# MZT1 (Mitotic spindle organizing protein 1) in Chlorocebus sabaeus

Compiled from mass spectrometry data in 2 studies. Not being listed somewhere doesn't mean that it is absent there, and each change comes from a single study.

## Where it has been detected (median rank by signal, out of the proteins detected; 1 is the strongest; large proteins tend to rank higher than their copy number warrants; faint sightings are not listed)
- Vero E6 cells (Chlorocebus sabaeus with Severe acute respiratory syndrome coronavirus 2); #4000 of 6100 (1 study)
- COS-7 cells; #4800 of 7900 (1 study)
- Vero E6 cells; #4200 of 6100 (1 study)